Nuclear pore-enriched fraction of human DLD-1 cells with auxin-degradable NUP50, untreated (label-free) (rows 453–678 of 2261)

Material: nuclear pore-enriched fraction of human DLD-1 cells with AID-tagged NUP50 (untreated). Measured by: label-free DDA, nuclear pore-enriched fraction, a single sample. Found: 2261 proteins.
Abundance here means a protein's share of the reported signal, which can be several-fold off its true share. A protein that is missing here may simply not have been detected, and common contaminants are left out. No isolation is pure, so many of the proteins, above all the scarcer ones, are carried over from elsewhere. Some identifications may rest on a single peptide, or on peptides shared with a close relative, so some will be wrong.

| gene name | accession | description | abundance (ppm) | usual location |
| --- | --- | --- | --- | --- |
| IARS1 | P41252 | Isoleucine--tRNA ligase, cytoplasmic | 260 | cytoplasm and cytosol |
| RPL3 | P39023 | Large ribosomal subunit protein uL3 | 260 | nucleus and nucleolus |
| SIN3A | Q96ST3 | Paired amphipathic helix protein Sin3a | 260 | nucleus and nucleolus |
| NOL8 | Q76FK4 | Nucleolar protein 8 | 260 | nucleus and nucleolus |
| DNTTIP2 | Q5QJE6 | Deoxynucleotidyltransferase terminal-interacting protein 2 | 260 | nucleus and nucleolus |
| SSBP1 | Q04837 | Single-stranded DNA-binding protein, mitochondrial | 260 | mitochondrion |
| AAAS | Q9NRG9 | Aladin | 260 | nucleus and nuclear pore complex |
| EIF2S2 | P20042 | Eukaryotic translation initiation factor 2 subunit 2 | 260 | cytoplasm and cytosol |
| EIF4A3 | P38919 | Eukaryotic initiation factor 4A-III | 260 | nucleus and cytoplasm |
| NIPBL | Q6KC79 | Nipped-B-like protein | 260 | nucleus and chromosome |
| IMPDH2 | P12268 | Inosine-5'-monophosphate dehydrogenase 2 | 260 | cytoplasm and nucleus |
| LSR | Q86X29 | Lipolysis-stimulated lipoprotein receptor | 260 | cell membrane and cell junction |
| FLOT2 | Q14254 | Flotillin-2 | 260 | cell membrane and membrane |
| KIF23 | Q02241 | Kinesin-like protein KIF23 | 260 | nucleus and cytoplasm |
| ATXN2 | Q99700 | Ataxin-2 | 260 | cytoplasm |
| RNF40 | O75150 | E3 ubiquitin-protein ligase BRE1B | 250 | nucleus |
| TJP3 | O95049 | Tight junction protein ZO-3 | 250 | cell membrane and cell junction |
| RING1 | Q06587 | E3 ubiquitin-protein ligase RING1 | 250 | nucleus |
| QARS1 | P47897 | Glutamine--tRNA ligase | 250 | cytoplasm and cytosol |
| DCTN1 | Q14203 | Dynactin subunit 1 | 250 | cytoplasm and cytoskeleton |
| POLR1G | O15446 | DNA-directed RNA polymerase I subunit RPA34 | 250 | nucleus and nucleolus |
| AHCTF1 | Q8WYP5 | Protein ELYS | 250 | cytoplasm and nucleus |
| ARGLU1 | Q9NWB6 | Arginine and glutamate-rich protein 1 | 250 | nucleus and chromosome |
| TAF6 | P49848 | Transcription initiation factor TFIID subunit 6 | 250 | nucleus |
| NOL11 | Q9H8H0 | Nucleolar protein 11 | 250 | nucleus and nucleolus |
| DDX39B | Q13838 | Spliceosome RNA helicase DDX39B | 240 | nucleus and cytoplasm |
| ERC1 | Q8IUD2 | ELKS/Rab6-interacting/CAST family member 1 | 240 | cytoplasm and cytoskeleton |
| MYH14 | Q7Z406 | Myosin-14 | 240 |  |
| UTP25 | Q68CQ4 | U3 small nucleolar RNA-associated protein 25 homolog | 240 | nucleus and nucleolus |
| SH3BGRL2 | Q9UJC5 | SH3 domain-binding glutamic acid-rich-like protein 2 | 240 | nucleus |
| DDX6 | P26196 | Probable ATP-dependent RNA helicase DDX6 | 240 | cytoplasm and p-body |
| HSPB1 | P04792 | Heat shock protein beta-1 | 240 | cytoplasm and nucleus |
| SF1 | Q15637 | Splicing factor 1 | 240 | nucleus |
| RPA1 | P27694 | Replication protein A 70 kDa DNA-binding subunit | 240 | nucleus and pml body |
| SRSF11 | Q05519 | Serine/arginine-rich splicing factor 11 | 240 | nucleus |
| PHF3 | Q92576 | PHD finger protein 3 | 240 |  |
| RSL1D1 | O76021 | Ribosomal L1 domain-containing protein 1 | 240 | nucleus and nucleolus |
| RCL1 | Q9Y2P8 | RNA 3'-terminal phosphate cyclase-like protein | 240 | nucleus and nucleolus |
| GGH | Q92820 | Gamma-glutamyl hydrolase | 230 | secreted and extracellular space |
| DAZAP1 | Q96EP5 | DAZ-associated protein 1 | 230 | cytoplasm and nucleus |
| NFIB | O00712 | Nuclear factor 1 B-type | 230 | nucleus |
| RBM8A | Q9Y5S9 | RNA-binding protein 8A | 230 | nucleus and cytoplasm |
| KDM1B | Q8NB78 | Lysine-specific histone demethylase 2 | 230 | nucleus and chromosome |
| ZC3HC1 | Q86WB0 | Zinc finger C3HC-type protein 1 | 230 | nucleus |
| TRRAP | Q9Y4A5 | Transformation/transcription domain-associated protein | 230 | nucleus |
| ARID2 | Q68CP9 | AT-rich interactive domain-containing protein 2 | 230 | nucleus |
| TAF4 | O00268 | Transcription initiation factor TFIID subunit 4 | 230 | nucleus |
| EVPL | Q92817 | Envoplakin | 220 | cell junction and desmosome |
| RPS2 | P15880 | Small ribosomal subunit protein uS5 | 220 | cytoplasm and nucleus |
| CDC40 | O60508 | Pre-mRNA-processing factor 17 | 220 | nucleus |
| EPB41 | P11171 | Protein 4.1 | 220 | cytoplasm and cytoskeleton |
| TUBA1C | Q9BQE3 | Tubulin alpha-1C chain | 220 | cytoplasm and cytoskeleton |
| ERCC3 | P19447 | General transcription and DNA repair factor IIH helicase/translocase subunit XPB | 220 | nucleus |
| EED | O75530 | Polycomb protein EED | 220 | nucleus and chromosome |
| MFAP1 | P55081 | Microfibrillar-associated protein 1 | 220 | nucleus |
| LUC7L3 | O95232 | Luc7-like protein 3 | 220 | nucleus |
| MED17 | Q9NVC6 | Mediator of RNA polymerase II transcription subunit 17 | 220 | nucleus |
| CHD1 | O14646 | Chromodomain-helicase-DNA-binding protein 1 | 220 | nucleus and cytoplasm |
| MYH10 | P35580 | Myosin-10 | 220 | cell projection and lamellipodium |
| DIDO1 | Q9BTC0 | Death-inducer obliterator 1 | 220 | cytoplasm and nucleus |
| UTP14A | Q9BVJ6 | U3 small nucleolar RNA-associated protein 14 homolog A | 220 | nucleus and nucleolus |
| HMGB3 | O15347 | High mobility group protein B3 | 220 | nucleus and chromosome |
| TOE1 | Q96GM8 | Target of EGR1 protein 1 | 210 | nucleus and nucleolus |
| DNAJC2 | Q99543 | DnaJ homolog subfamily C member 2 | 210 | nucleus and cytoplasm |
| VILL | O15195 | Villin-like protein | 210 |  |
| PAFAH1B1 | P43034 | Platelet-activating factor acetylhydrolase IB subunit beta | 210 | cytoplasm and cytoskeleton |
| CSTF3 | Q12996 | Cleavage stimulation factor subunit 3 | 210 | nucleus |
| ARPC5 | O15511 | Actin-related protein 2/3 complex subunit 5 | 210 | cytoplasm and cytoskeleton |
| U2SURP | O15042 | U2 snRNP-associated SURP motif-containing protein | 210 | nucleus |
| CHD2 | O14647 | Chromodomain-helicase-DNA-binding protein 2 | 210 | nucleus |
| RBM22 | Q9NW64 | Pre-mRNA-splicing factor RBM22 | 210 | nucleus and cytoplasm |
| DENR | O43583 | Density-regulated protein | 210 | cytoplasm |
| EBNA1BP2 | Q99848 | Probable rRNA-processing protein EBP2 | 210 | nucleus and nucleolus |
| CTDSPL2 | Q05D32 | CTD small phosphatase-like protein 2 | 210 |  |
| SMARCD1 | Q96GM5 | SWI/SNF-related matrix-associated actin-dependent regulator of chromatin subfamily D member 1 | 210 | nucleus |
| CD55 | P08174 | Complement decay-accelerating factor | 210 | cell membrane and secreted |
| PCF11 | O94913 | Pre-mRNA cleavage complex 2 protein Pcf11 | 210 | nucleus |
| TOX4 | O94842 | TOX high mobility group box family member 4 | 210 | nucleus and chromosome |
| SARG | Q9BW04 | Specifically androgen-regulated gene protein | 200 | cytoplasm |
| HSPA14 | Q0VDF9 | Heat shock 70 kDa protein 14 | 200 | cytoplasm and cytosol |
| MTA3 | Q9BTC8 | Metastasis-associated protein MTA3 | 200 | nucleus and cytoplasm |
| AP2A2 | O94973 | AP-2 complex subunit alpha-2 | 200 | cell membrane and membrane |
| VRK2 | Q86Y07 | Serine/threonine-protein kinase VRK2 | 200 | cytoplasm and endoplasmic reticulum |
| AIMP1 | Q12904 | Aminoacyl tRNA synthase complex-interacting multifunctional protein 1 | 200 | nucleus and cytoplasm |
| POLR1B | Q9H9Y6 | DNA-directed RNA polymerase I subunit RPA2 | 200 | nucleus and nucleolus |
| WTAP | Q15007 | Pre-mRNA-splicing regulator WTAP | 200 | nucleus and nucleoplasm |
| FLII | Q13045 | Protein flightless-1 homolog | 200 | nucleus and cytoplasm |
| SF3A3 | Q12874 | Splicing factor 3A subunit 3 | 200 | nucleus |
| TRA2B | P62995 | Transformer-2 protein homolog beta | 200 | nucleus |
| PKP4 | Q99569 | Plakophilin-4 | 200 | cell junction and desmosome |
| PDLIM5 | Q96HC4 | PDZ and LIM domain protein 5 | 200 | postsynaptic density and presynapse |
| VIRMA | Q69YN4 | Protein virilizer homolog | 200 | nucleus and nucleoplasm |
| WASL | O00401 | Actin nucleation-promoting factor WASL | 190 | cytoplasm and cytoskeleton |
| ZC3H4 | Q9UPT8 | Zinc finger CCCH domain-containing protein 4 | 190 | chromosome |
| RPS9 | P46781 | Small ribosomal subunit protein uS4 | 190 | cytoplasm and nucleus |
| HNRNPM | P52272 | Heterogeneous nuclear ribonucleoprotein M | 190 | nucleus and nucleolus |
| SUZ12 | Q15022 | Polycomb protein SUZ12 | 190 | nucleus |
| TOP2B | Q02880 | DNA topoisomerase 2-beta | 190 | nucleus and nucleolus |
| PDLIM7 | Q9NR12 | PDZ and LIM domain protein 7 | 190 | cytoplasm and cytoskeleton |
| YARS1 | P54577 | Tyrosine--tRNA ligase, cytoplasmic | 190 | cytoplasm and nucleus |
| EEF1G | P26641 | Elongation factor 1-gamma | 190 |  |
| TRIOBP | Q9H2D6 | TRIO and F-actin-binding protein | 190 | nucleus and cytoplasm |
| CENPF | P49454 | Centromere protein F | 190 | cytoplasm and perinuclear region |
| RFC4 | P35249 | Replication factor C subunit 4 | 190 | nucleus |
| SUN1 | O94901 | SUN domain-containing protein 1 | 190 | nucleus |
| DARS1 | P14868 | Aspartate--tRNA ligase, cytoplasmic | 190 | cytoplasm and cytosol |
| ZC3H15 | Q8WU90 | Zinc finger CCCH domain-containing protein 15 | 190 | cytoplasm and nucleus |
| CSRP2 | Q16527 | Cysteine and glycine-rich protein 2 | 190 | nucleus |
| PPP1CB | P62140 | Serine/threonine-protein phosphatase PP1-beta catalytic subunit | 180 | cytoplasm and nucleus |
| RFC2 | P35250 | Replication factor C subunit 2 | 180 | nucleus |
| CDK12 | Q9NYV4 | Cyclin-dependent kinase 12 | 180 | nucleus |
| CBX8 | Q9HC52 | Chromobox protein homolog 8 | 180 | nucleus |
| ITGA6 | P23229 | Integrin alpha-6 | 180 | cell membrane |
| CCNK | O75909 | Cyclin-K | 180 | nucleus |
| STAG2 | Q8N3U4 | Cohesin subunit SA-2 | 180 | nucleus and chromosome |
| UTP18 | Q9Y5J1 | U3 small nucleolar RNA-associated protein 18 homolog | 180 | nucleus and nucleolus |
| NSMCE2 | Q96MF7 | E3 SUMO-protein ligase NSE2 | 180 | nucleus and chromosome |
| PRPF38A | Q8NAV1 | Pre-mRNA-splicing factor 38A | 180 | nucleus |
| XPC | Q01831 | DNA repair protein complementing XP-C cells | 180 | nucleus and chromosome |
| RPS4X | P62701 | Small ribosomal subunit protein eS4, X isoform | 180 | cytoplasm and nucleus |
| GTF3C5 | Q9Y5Q8 | General transcription factor 3C polypeptide 5 | 180 | nucleus |
| NCOA5 | Q9HCD5 | Nuclear receptor coactivator 5 | 180 | nucleus |
| ANXA2 | P07355 | Annexin A2 | 180 | secreted and extracellular space |
| TNKS1BP1 | Q9C0C2 | 182 kDa tankyrase-1-binding protein | 180 | nucleus and cytoplasm |
| STT3B | Q8TCJ2 | Dolichyl-diphosphooligosaccharide--protein glycosyltransferase subunit STT3B | 180 | endoplasmic reticulum |
| MYO6 | Q9UM54 | Unconventional myosin-VI | 180 | Golgi and nucleus |
| RPLP2 | P05387 | Large ribosomal subunit protein P2 | 170 |  |
| EXOSC9 | Q06265 | Exosome complex component RRP45 | 170 | cytoplasm and nucleus |
| RPL6 | Q02878 | Large ribosomal subunit protein eL6 | 170 | cytoplasm and cytosol |
| VCP | P55072 | Transitional endoplasmic reticulum ATPase | 170 | cytoplasm and cytosol |
| IWS1 | Q96ST2 | Protein IWS1 homolog | 170 | nucleus |
| RPS14 | P62263 | Small ribosomal subunit protein uS11 | 170 | cytoplasm and nucleus |
| DDX52 | Q9Y2R4 | Probable ATP-dependent RNA helicase DDX52 | 170 | nucleus and nucleolus |
| DYNC1I2 | Q13409 | Cytoplasmic dynein 1 intermediate chain 2 | 170 | cytoplasm and cytoskeleton |
| PNPT1 | Q8TCS8 | Polyribonucleotide nucleotidyltransferase 1, mitochondrial | 170 | cytoplasm and mitochondrion |
| RBPJ | Q06330 | Recombining binding protein suppressor of hairless | 170 | nucleus and cytoplasm |
| SCEL | O95171 | Sciellin | 170 | cytoplasm and membrane |
| FOCAD | Q5VW36 | Focadhesin | 170 | cell junction and focal adhesion |
| RPS3 | P23396 | Small ribosomal subunit protein uS3 | 170 | cytoplasm and nucleus |
| RBM15B | Q8NDT2 | Putative RNA-binding protein 15B | 170 | nucleus and nucleoplasm |
| ZC3H13 | Q5T200 | Zinc finger CCCH domain-containing protein 13 | 170 | nucleus and nucleoplasm |
| CHERP | Q8IWX8 | Calcium homeostasis endoplasmic reticulum protein | 160 | cytoplasm and perinuclear region |
| NDC1 | Q9BTX1 | Nucleoporin NDC1 | 160 | nucleus and nuclear pore complex |
| PIN4 | Q9Y237 | Peptidyl-prolyl cis-trans isomerase NIMA-interacting 4 | 160 | nucleus and nucleolus |
| HSPA9 | P38646 | Stress-70 protein, mitochondrial | 160 | mitochondrion and nucleus |
| EXOSC7 | Q15024 | Exosome complex component RRP42 | 160 | nucleus and nucleolus |
| GTF3C3 | Q9Y5Q9 | General transcription factor 3C polypeptide 3 | 160 | nucleus |
| EXOSC3 | Q9NQT5 | Exosome complex component RRP40 | 160 | cytoplasm and nucleus |
| VASP | P50552 | Vasodilator-stimulated phosphoprotein | 160 | cytoplasm and cytoskeleton |
| RAI14 | Q9P0K7 | Ankycorbin | 160 | cytoplasm and cytoskeleton |
| NKRF | O15226 | NF-kappa-B-repressing factor | 160 | nucleus and nucleolus |
| SREK1 | Q8WXA9 | Splicing regulatory glutamine/lysine-rich protein 1 | 160 | nucleus |
| DMAP1 | Q9NPF5 | DNA methyltransferase 1-associated protein 1 | 160 | nucleus and cytoplasm |
| CACYBP | Q9HB71 | Calcyclin-binding protein | 160 | nucleus and cytoplasm |
| TFIP11 | Q9UBB9 | Tuftelin-interacting protein 11 | 160 | cytoplasm and nucleus |
| PRPF3 | O43395 | U4/U6 small nuclear ribonucleoprotein Prp3 | 160 | nucleus |
| SF3A2 | Q15428 | Splicing factor 3A subunit 2 | 160 | nucleus |
| DPYSL2 | Q16555 | Dihydropyrimidinase-related protein 2 | 160 | cytoplasm and cytosol |
| MED15 | Q96RN5 | Mediator of RNA polymerase II transcription subunit 15 | 160 | cytoplasm and nucleus |
| POLDIP3 | Q9BY77 | Polymerase delta-interacting protein 3 | 160 | nucleus and cytoplasm |
| PDLIM2 | Q96JY6 | PDZ and LIM domain protein 2 | 160 | cytoplasm and nucleus |
| RRP15 | Q9Y3B9 | RRP15-like protein | 150 |  |
| BRD8 | Q9H0E9 | Bromodomain-containing protein 8 | 150 | nucleus |
| ABI1 | Q8IZP0 | Abl interactor 1 | 150 | cytoplasm and nucleus |
| CHD8 | Q9HCK8 | Chromodomain-helicase-DNA-binding protein 8 | 150 | nucleus |
| WDR89 | Q96FK6 | WD repeat-containing protein 89 | 150 |  |
| MAP1S | Q66K74 | Microtubule-associated protein 1S | 150 | nucleus and cytoplasm |
| ZHX1 | Q9UKY1 | Zinc fingers and homeoboxes protein 1 | 150 | nucleus |
| LRRC47 | Q8N1G4 | Leucine-rich repeat-containing protein 47 | 150 |  |
| AP2M1 | Q96CW1 | AP-2 complex subunit mu | 150 | cell membrane and membrane |
| TGFBI | Q15582 | Transforming growth factor-beta-induced protein ig-h3 | 150 | secreted and extracellular space |
| KAT7 | O95251 | Histone acetyltransferase KAT7 | 150 | nucleus and chromosome |
| RSF1 | Q96T23 | Remodeling and spacing factor 1 | 150 | nucleus |
| YTHDF2 | Q9Y5A9 | YTH domain-containing family protein 2 | 150 | cytoplasm and cytosol |
| SETD1A | O15047 | Histone-lysine N-methyltransferase SETD1A | 150 | nucleus and chromosome |
| CDC42BPA | Q5VT25 | Serine/threonine-protein kinase MRCK alpha | 150 | cytoplasm and cell projection |
| USP6NL | Q92738 | USP6 N-terminal-like protein | 150 | Golgi and cytoplasmic vesicle |
| HSP90B1 | P14625 | Endoplasmin | 150 | endoplasmic reticulum and sarcoplasmic reticulum lumen |
| NHS | Q6T4R5 | Actin remodeling regulator NHS | 150 | apical cell membrane and cell projection |
| RBM28 | Q9NW13 | RNA-binding protein 28 | 150 | nucleus and nucleolus |
| MED16 | Q9Y2X0 | Mediator of RNA polymerase II transcription subunit 16 | 150 | nucleus |
| MED4 | Q9NPJ6 | Mediator of RNA polymerase II transcription subunit 4 | 150 | nucleus |
| MARS1 | P56192 | Methionine--tRNA ligase, cytoplasmic | 150 | cytoplasm and cytosol |
| HIRA | P54198 | Protein HIRA | 150 | nucleus and pml body |
| RBM27 | Q9P2N5 | RNA-binding protein 27 | 150 | cytoplasm and nucleus |
| AIFM1 | O95831 | Apoptosis-inducing factor 1, mitochondrial | 140 | mitochondrion and cytoplasm |
| RPL8 | P62917 | Large ribosomal subunit protein uL2 | 140 | cytoplasm |
| HSP90AA1 | P07900 | Heat shock protein HSP 90-alpha | 140 | nucleus and cytoplasm |
| ARPC3 | O15145 | Actin-related protein 2/3 complex subunit 3 | 140 | cytoplasm and cytoskeleton |
| SORBS2 | O94875 | Sorbin and SH3 domain-containing protein 2 | 140 | cytoplasm and perinuclear region |
| CPSF4 | O95639 | Cleavage and polyadenylation specificity factor subunit 4 | 140 | nucleus |
| CCAR1 | Q8IX12 | Cell division cycle and apoptosis regulator protein 1 | 140 | cytoplasm and perinuclear region |
| CSTF2 | P33240 | Cleavage stimulation factor subunit 2 | 140 | nucleus |
| ZMYM4 | Q5VZL5 | Zinc finger MYM-type protein 4 | 140 |  |
| MAGI1 | Q96QZ7 | Membrane-associated guanylate kinase, WW and PDZ domain-containing protein 1 | 140 | cell junction and tight junction |
| ATRX | P46100 | Transcriptional regulator ATRX | 140 | nucleus and chromosome |
| EIF2S3 | P41091 | Eukaryotic translation initiation factor 2 subunit 3 | 140 | cytoplasm and cytosol |
| TMA16 | Q96EY4 | Translation machinery-associated protein 16 | 140 | nucleus |
| TNS3 | Q68CZ2 | Tensin-3 | 140 | cell junction and focal adhesion |
| SNRPD1 | P62314 | Small nuclear ribonucleoprotein Sm D1 | 140 | cytoplasm and cytosol |
| DNAJA2 | O60884 | DnaJ homolog subfamily A member 2 | 140 | membrane |
| ZNF592 | Q92610 | Zinc finger protein 592 | 140 | nucleus |
| NLE1 | Q9NVX2 | Notchless protein homolog 1 | 140 | nucleus and nucleolus |
| CTR9 | Q6PD62 | RNA polymerase-associated protein CTR9 homolog | 140 | nucleus |
| PRPF38B | Q5VTL8 | Pre-mRNA-splicing factor 38B | 140 | nucleus |
| PHF5A | Q7RTV0 | PHD finger-like domain-containing protein 5A | 140 | nucleus |
| DCTN2 | Q13561 | Dynactin subunit 2 | 140 | cytoplasm and cytoskeleton |
| SF3B4 | Q15427 | Splicing factor 3B subunit 4 | 140 | nucleus |
| NUFIP2 | Q7Z417 | FMR1-interacting protein NUFIP2 | 140 | nucleus and cytoplasm |
| SRSF6 | Q13247 | Serine/arginine-rich splicing factor 6 | 140 | nucleus |
| VDAC1 | P21796 | Non-selective voltage-gated ion channel VDAC1 | 140 | mitochondrion and cell membrane |
| UBP1 | Q9NZI7 | Upstream-binding protein 1 | 130 | nucleus |
| PAF1 | Q8N7H5 | RNA polymerase II-associated factor 1 homolog | 130 | nucleus |
| DIP2B | Q9P265 | Disco-interacting protein 2 homolog B | 130 | cell projection and dendrite |
| RARS1 | P54136 | Arginine--tRNA ligase, cytoplasmic | 130 | cytoplasm and cytosol |
| HSP90AB1 | P08238 | Heat shock protein HSP 90-beta | 130 | cytoplasm and melanosome |
| NOC2L | Q9Y3T9 | Nucleolar complex protein 2 homolog | 130 | nucleus and nucleoplasm |
| POP1 | Q99575 | Ribonucleases P/MRP protein subunit POP1 | 130 | nucleus and nucleolus |
| DRG1 | Q9Y295 | Developmentally-regulated GTP-binding protein 1 | 130 | nucleus and cytoplasm |
| ZBTB7B | O15156 | Zinc finger and BTB domain-containing protein 7B | 130 | nucleus |
| CWC15 | Q9P013 | Spliceosome-associated protein CWC15 homolog | 130 | nucleus |
| PHC3 | Q8NDX5 | Polyhomeotic-like protein 3 | 130 | nucleus |
| CAST | ENSG00000153113 | Calpastatin | 130 |  |
| HP1BP3 | Q5SSJ5 | Heterochromatin protein 1-binding protein 3 | 130 | nucleus and chromosome |
| CIT | O14578 | Citron Rho-interacting kinase | 130 | cytoplasm |
| GLUD1 | P00367 | Glutamate dehydrogenase 1, mitochondrial | 130 | mitochondrion and endoplasmic reticulum |